Tubb4b, Tubulin beta-4B chain in Mus musculus (entries 1 to 263 of 527)

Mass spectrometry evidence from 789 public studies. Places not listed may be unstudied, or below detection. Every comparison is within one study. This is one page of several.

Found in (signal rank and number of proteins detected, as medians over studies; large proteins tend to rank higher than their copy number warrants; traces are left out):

thalamus	rank 2 of 5200 (2 studies)
cortico-hippocampal neurons	rank 2 of 3800 (1 study)
embryonic cerebral cortex	rank 3 of 6200 (2 studies, 2 to 4)
motor cortex	rank 2 of 2100 (1 study)
hippocampal CA pyramidal cell layer	rank 3 of 3800 (1 study)
medial forebrain bundle	rank 2 of 1500 (1 study)
ventral mesencephalon	rank 2 of 1500 (1 study)
caudate putamen	rank 2 of 1500 (1 study)
ventral tegmental area	rank 3 of 3200 (1 study)
pancreatic epithelial cells	rank 4 of 5400 (1 study)
striatum	rank 4 of 4700 (11 studies, middle half 3 to 8)
hypothalamus	rank 4 of 3900 (7 studies, 2 to 59)
cerebral cortex	rank 4 of 4400 (14 studies, middle half 3 to 8)
retinal progenitor cells	rank 5 of 4700 (1 study)
spermatogonia	rank 7 of 7300 (1 study)
neural progenitor cells	rank 4 of 2400 (3 studies, 1 to 36)
brain	rank 6 of 4400 (38 studies, middle half 2 to 17)
pericytes	rank 6 of 5000 (1 study)
dentate gyrus	rank 6 of 4700 (1 study)
hippocampal slice culture	rank 4 of 1800 (1 study)
iKras PDAC cells	rank 7 of 5100 (1 study)
dentate gyrus granule cell layer	rank 6 of 3700 (1 study)
medial prefrontal cortex	rank 5 of 2400 (1 study)
testis	rank 8 of 6200 (6 studies, 6 to 26)
round spermatids	rank 8 of 6100 (2 studies, 2 to 15)
spinal cord	rank 6 of 3300 (6 studies, 4 to 190)
spinal cord stem cell cultures	rank 8 of 4900 (1 study)
cortical neurons	rank 8 of 4900 (7 studies, 2 to 510)
midbrain	rank 9 of 5100 (1 study)
gastruloids	rank 9 of 5000 (1 study)
Ba/F3 cells	rank 7 of 2900 (1 study)
small cell lung cancer cells	rank 10 of 5700 (1 study)
Purkinje cells	rank 7 of 2600 (1 study)
corpus callosum	rank 10 of 5100 (2 studies, 1 to 19)
neural stem cells	rank 8 of 3100 (3 studies, 1 to 960)
neural retina	rank 12 of 6200 (2 studies, 11 to 12)
hippocampal graft (Homo sapiens with Mus musculus)	rank 13 of 7600 (1 study)
sperm	rank 10 of 4200 (3 studies, 1 to 280)
suprachiasmatic nucleus	rank 6 of 1500 (1 study)
liver endothelial cells	rank 10 of 4100 (1 study)
head	rank 12 of 5800 (1 study)
hippocampus	rank 10 of 3900 (41 studies, middle half 4 to 87)
late 2-cell embryo	rank 12 of 5200 (2 studies)
spermatocytes	rank 14 of 7000 (1 study)
astrocytes	rank 14 of 6800 (2 studies, 8 to 21)
embryo	rank 14 of 5400 (2 studies, 13 to 14)
late 1-cell embryo	rank 14 of 5200 (2 studies, 12 to 15)
blood progenitor cells	rank 17 of 8300 (1 study)
thymus	rank 17 of 7800 (3 studies, 6 to 21)
MII oocytes	rank 14 of 5200 (3 studies, 14 to 17)
activated B cells	rank 18 of 7800 (2 studies, 5 to 30)
Hoxb8 progenitor cells	rank 14 of 4800 (1 study)
circle of Willis	rank 13 of 4000 (1 study)
tail tendon	rank 10 of 2300 (1 study)
ovary	rank 18 of 6900 (2 studies, 17 to 18)
germinal vesicle oocytes	rank 13 of 3800 (2 studies, 4 to 22)
preCFU-E bone marrow progenitors	rank 15 of 4400 (1 study)
embryonic stem cells	rank 16 of 5000 (17 studies, middle half 13 to 31)
bone marrow inflammatory monocytes	rank 19 of 6700 (1 study)
cytotoxic T cells	rank 19 of 6700 (4 studies, 14 to 20)
Neuro-2a cells	rank 14 of 3500 (3 studies, 13 to 280)
lymph node T cells	rank 20 of 7000 (1 study)
cortical thymic epithelial cells	rank 13 of 2900 (1 study)
reprogrammed hepatocytes	rank 15 of 3800 (1 study)
blastocyst	rank 16 of 4300 (4 studies, 8 to 44)
cerebellum	rank 15 of 3600 (9 studies, middle half 6 to 17)
NCU10K cells	rank 15 of 3600 (1 study)
cochlea	rank 9 of 1300 (1 study)
microglia	rank 20 of 6100 (8 studies, middle half 7 to 140)
fetal liver HSPCs	rank 16 of 3800 (1 study)
colon (Mus musculus with Citrobacter rodentium)	rank 18 of 4700 (1 study)
Hoxb8-derived macrophages	rank 19 of 5100 (2 studies, 7 to 31)
γδT17 cells	rank 21 of 6100 (1 study)
ML-1 cells	rank 23 of 7000 (1 study)
BV-2 cells	rank 24 of 7100 (2 studies, 21 to 26)
activated splenocytes	rank 21 of 5000 (1 study)
cecum	rank 20 of 4200 (1 study)
liver-recruited macrophages	rank 22 of 4600 (1 study)
lung tumor	rank 24 of 5000 (2 studies, 3 to 44)
cultured microglia	rank 29 of 7000 (1 study)
liver sinusoidal endothelial cells	rank 28 of 6500 (1 study)
cortical cultures	rank 18 of 2700 (2 studies, 17 to 19)
LLC cells	rank 26 of 5500 (1 study)
hematopoietic progenitor cells	rank 29 of 6600 (1 study)
cortical cultures (Mus musculus with Human alphaherpesvirus 1)	rank 23 of 4100 (1 study)
alveolar type 2 cells	rank 22 of 3700 (1 study)
olfactory bulb	rank 26 of 5200 (2 studies, 6 to 46)
preMegE bone marrow progenitors	rank 24 of 4200 (1 study)
bone marrow monocytes	rank 24 of 4100 (1 study)
nucleus accumbens	rank 16 of 1700 (4 studies, 3 to 170)
spleen	rank 31 of 6600 (11 studies, middle half 16 to 72)
forepaw	rank 23 of 3500 (1 study)
AML12 cells	rank 24 of 3700 (1 study)
B16 cells	rank 31 of 5600 (1 study)
pluripotent stem cells	rank 35 of 7000 (1 study)
pancreatic islets	rank 27 of 4100 (6 studies, 2 to 830)
lung	rank 32 of 5000 (18 studies, middle half 20 to 53)
frontal cortex	rank 29 of 4200 (3 studies, 6 to 180)
morula	rank 22 of 2400 (4 studies, 11 to 28)
full-grown oocytes	rank 28 of 3800 (2 studies, 13 to 42)
intestinal organoids	rank 35 of 5300 (2 studies, 22 to 48)
oocytes	rank 26 of 2800 (6 studies, 15 to 42)
periodontal ligament	rank 11 of 500 (1 study)
osteoclasts	rank 29 of 3400 (1 study)
thoracic aorta	rank 34 of 4400 (2 studies, 27 to 40)
8-cell embryo	rank 19 of 1400 (3 studies, 9 to 21)
bone marrow-derived macrophages	rank 40 of 6100 (9 studies, middle half 20 to 320)
lung fibroblasts	rank 44 of 7100 (1 study)
natural killer cells	rank 36 of 4600 (2 studies, 11 to 60)
4-cell embryo	rank 20 of 1400 (3 studies, 10 to 22)
back skin	rank 33 of 3600 (1 study)
stomach	rank 49 of 7700 (3 studies, 38 to 49)
1-cell embryo	rank 22 of 1500 (1 study)
lung endothelial cells	rank 17 of 900 (1 study)
metaphase II oocytes	rank 23 of 1600 (1 study)
2-cell embryo	rank 22 of 1500 (1 study)
Hoxb8-derived neutrophils	rank 39 of 3900 (1 study)
nucleus pulposus	rank 41 of 4300 (1 study)
bone marrow-derived dendritic cells	rank 36 of 3200 (1 study)
cortical neurons (Mus musculus with West Nile virus)	rank 45 of 4800 (1 study)
kidney glomerulus	rank 61 of 8800 (1 study)
dorsal root ganglion	rank 58 of 7900 (3 studies, 38 to 230)
lung tumor-derived cells	rank 28 of 1800 (1 study)
sciatic nerve	rank 53 of 6400 (5 studies, 7 to 160)
primary hepatocytes	rank 47 of 4900 (2 studies, 36 to 58)
subcutaneous white adipose tissue	rank 52 of 5900 (2 studies, 28 to 75)
TtT/GF cells	rank 30 of 2000 (1 study)
T cells	rank 53 of 6100 (3 studies, 27 to 420)
Th2 cells	rank 57 of 7100 (1 study)
glomerulus	rank 44 of 4200 (5 studies, 11 to 420)
CD4+ T cells	rank 60 of 7100 (6 studies, 12 to 190)
lens fiber cells	rank 35 of 2300 (1 study)
immortalized bone marrow-derived macrophages	rank 43 of 3500 (3 studies, 12 to 47)
skin	rank 38 of 2600 (4 studies, 25 to 240)
CD8+ T cells	rank 60 of 6500 (11 studies, middle half 33 to 150)
large intestine	rank 64 of 7300 (1 study)
embryonic fibroblasts	rank 53 of 5000 (19 studies, middle half 14 to 330)
colon	rank 46 of 3400 (11 studies, middle half 25 to 88)
distal colon	rank 61 of 6000 (1 study)
proximal colon	rank 62 of 5900 (1 study)
gonadal adipose tissue	rank 70 of 6400 (1 study)
prostate	rank 50 of 3100 (2 studies, 47 to 52)
peritoneal macrophages	rank 74 of 6800 (1 study)
intestinal epithelial cells	rank 77 of 7300 (1 study)
bone marrow neutrophils	rank 56 of 3700 (2 studies, 51 to 62)
leukemia stem cells	rank 76 of 6100 (2 studies, 70 to 81)
mixed forebrain culture	rank 56 of 3300 (1 study)
aortic arch	rank 45 of 1900 (2 studies, 16 to 74)
C2C12 cells	rank 80 of 6100 (2 studies, 20 to 140)
type II pneumocytes	rank 42 of 1600 (1 study)
paw skin	rank 88 of 6900 (2 studies, 88 to 89)
lung neutrophils	rank 70 of 4000 (2 studies, 67 to 72)
submandibular gland	rank 69 of 3900 (1 study)
heart endothelial cells	rank 32 of 820 (1 study)
retina	rank 63 of 3100 (13 studies, middle half 14 to 460)
cortex	rank 52 of 2100 (4 studies, 1 to 280)
IMG microglial cells	rank 100 of 7700 (2 studies, 40 to 160)
kidney	rank 89 of 5800 (20 studies, middle half 40 to 180)
sublingual gland	rank 73 of 3900 (1 study)
adipose tissue	rank 96 of 6500 (1 study)
podocytes	rank 100 of 7400 (1 study)
tendon	rank 60 of 2300 (3 studies, 56 to 170)
blood basophils	rank 78 of 3700 (1 study)
immortalized macrophages	rank 76 of 3400 (2 studies, 28 to 120)
RAW264.7 cells (Mus musculus with Streptococcus suis)	rank 69 of 2800 (1 study)
aorta	rank 72 of 2800 (6 studies, 34 to 140)
small intestine	rank 110 of 6000 (2 studies, 110 to 120)
mini-oocytes	rank 110 of 6000 (1 study)
lacrimal gland	rank 56 of 1500 (1 study)
primary neurons	rank 100 of 5000 (2 studies, 3 to 210)
Paneth cells (Mus musculus with Salmonella enterica)	rank 100 of 4600 (1 study)
mast cells	rank 120 of 6600 (1 study)
pancreas	rank 130 of 7000 (3 studies, 52 to 380)
skeletal muscle endothelial cells	rank 44 of 810 (1 study)
cultured hippocampal neurons	rank 100 of 4400 (1 study)
diaphragm	rank 130 of 6100 (1 study)
C2C12 myotubes	rank 99 of 3800 (3 studies, 11 to 230)
left ventricle	rank 110 of 4800 (5 studies, 80 to 160)
Paneth cells	rank 110 of 4600 (1 study)
cone photoreceptors	rank 57 of 1100 (1 study)
neuroblastoma tumor	rank 160 of 8200 (2 studies, 15 to 300)
right ventricle	rank 120 of 4800 (4 studies, 90 to 170)
visceral adipose tissue	rank 140 of 6300 (2 studies, 120 to 160)
tibialis anterior muscle	rank 79 of 2000 (3 studies, 71 to 84)
NIH-3T3 cells	rank 130 of 5000 (6 studies, 23 to 490)
right atrium	rank 140 of 5500 (2 studies, 56 to 210)
left atrium	rank 130 of 5300 (2 studies, 56 to 210)
gonadal white adipocytes	rank 160 of 7600 (1 study)
rod photoreceptors	rank 60 of 1100 (1 study)
pancreatic beta cells	rank 98 of 2700 (2 studies, 23 to 170)
epididymal white adipose tissue	rank 140 of 5500 (2 studies, 44 to 240)
pancreatic cancer cells	rank 160 of 7100 (1 study)
splenic red pulp macrophages	rank 160 of 6400 (1 study)
intestine	rank 170 of 7600 (3 studies, 57 to 270)
activated T cells	rank 95 of 2300 (1 study)
subcutaneous adipose tissue	rank 160 of 6200 (2 studies, 130 to 190)
muscle	rank 96 of 2200 (2 studies, 75 to 120)
bone marrow stromal cells	rank 62 of 800 (1 study)
gastrocnemius muscle	rank 120 of 3000 (4 studies, 73 to 320)
cancer-associated fibroblasts	rank 160 of 5500 (1 study)
marginal zone B cells	rank 160 of 4900 (1 study)
splenic marginal zone B cells	rank 160 of 4900 (1 study)
blood myeloid cells	rank 180 of 6000 (1 study)
liver	rank 160 of 4700 (75 studies, middle half 110 to 280)
brown adipose tissue	rank 150 of 3800 (8 studies, middle half 120 to 210)
hepatoma cells	rank 220 of 8600 (1 study)
skeletal muscle	rank 140 of 3200 (14 studies, middle half 86 to 160)
cornea	rank 85 of 1100 (1 study)
muscle-tendon junction	rank 150 of 3400 (1 study)
heart	rank 150 of 3400 (30 studies, middle half 97 to 230)
colonic mucus	rank 100 of 1500 (1 study)
hepatocytes	rank 170 of 3900 (5 studies, 63 to 570)
LM3 cells	rank 220 of 5800 (1 study)
neocortex	rank 210 of 5100 (1 study)
tear fluid	rank 110 of 1300 (2 studies, 72 to 150)
cortical GFP-negative cells	rank 190 of 3900 (2 studies, 71 to 310)
MIN6 cells	rank 280 of 8300 (1 study)
ileum	rank 190 of 3600 (2 studies, 59 to 320)
cardiac endothelial cells	rank 150 of 2100 (1 study)
bronchoalveolar lavage fluid	rank 140 of 1900 (2 studies, 38 to 250)
bone marrow	rank 260 of 6200 (3 studies, 16 to 310)
GT1-7 cells	rank 210 of 3700 (1 study)
naive CD8+ T cells	rank 240 of 4700 (2 studies, 46 to 440)
macrophages	rank 270 of 5500 (2 studies, 17 to 520)
skeletal muscle fibers	rank 120 of 1000 (2 studies, 72 to 170)
glomeruli	rank 370 of 9700 (1 study)
fibroblasts	rank 340 of 7900 (1 study)
kidney tubules	rank 310 of 6100 (2 studies, 220 to 400)
jejunum	rank 270 of 4500 (2 studies, 180 to 370)
spinal cord macrophages	rank 370 of 8400 (1 study)
Hepa 1-6 cells	rank 360 of 7800 (1 study)
quadriceps muscle	rank 280 of 4200 (2 studies, 160 to 400)
lineage-negative bone marrow cells	rank 280 of 4000 (1 study)
T-cell blasts	rank 280 of 4100 (1 study)
seminal vesicle	rank 110 of 560 (1 study)
reticulocytes	rank 210 of 2000 (1 study)
RAW264.7 cells	rank 260 of 2800 (5 studies, 14 to 1200)
Th17 cells	rank 350 of 4600 (2 studies, 110 to 590)
KPK cells	rank 320 of 3700 (1 study)
Pfa1 embryonic fibroblasts	rank 230 of 1900 (1 study)
intestinal smooth muscle	rank 160 of 960 (1 study)
saliva	rank 280 of 2700 (1 study)
posterior presomitic mesoderm	rank 460 of 7400 (1 study)
somites	rank 470 of 7500 (1 study)
gonadal white adipose tissue	rank 180 of 1000 (1 study)
intestinal villus	rank 180 of 1000 (1 study)
mIMCD3 cells	rank 420 of 5400 (1 study)
amniotic fluid	rank 130 of 530 (1 study)
oral lavage	rank 83 of 200 (1 study)
monocytic MDSCs	rank 250 of 1900 (1 study)
anterior presomitic mesoderm	rank 510 of 7500 (1 study)
prefrontal cortex	rank 470 of 5600 (4 studies, 3 to 2400)
CT26 cells	rank 300 of 2100 (1 study)
cecal contents (microbial community with Mus musculus)	rank 280 of 1800 (1 study)
tenocytes	rank 520 of 6200 (1 study)
brain endothelial cells	rank 200 of 880 (3 studies, 20 to 400)
spinal cord neural stem cells	rank 500 of 5400 (1 study)
cardiomyocytes	rank 270 of 1600 (4 studies, 69 to 310)
heart left ventricle	rank 490 of 5000 (3 studies, 96 to 1100)
B cells	rank 590 of 6800 (2 studies, 58 to 1100)
pulmonary artery smooth muscle cells	rank 350 of 2200 (1 study)
naive CD4+ T cells	rank 360 of 2300 (2 studies, 72 to 650)
MC3T3 cells	rank 170 of 480 (1 study)